ced-4 Cell death protein 4 in Caenorhabditis elegans [P30429]

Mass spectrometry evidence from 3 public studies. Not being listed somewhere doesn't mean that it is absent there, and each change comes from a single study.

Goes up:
* day 6 vs day 0, wild type, in insoluble protein aggregates from Caenorhabditis elegans: 3.1x (n=3)
* cisplatin (300 ug/ml, 6 h) vs untreated, in 1-day-old adult Caenorhabditis elegans wild-type worms: 1.4x (n=4)

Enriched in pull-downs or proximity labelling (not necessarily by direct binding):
* TurboID::NPP-14 pull-down vs TurboID::PIE-1 3'UTR control, in TurboID proximity-labelling pull-downs from adult Caenorhabditis elegans: 5.3x (n=3)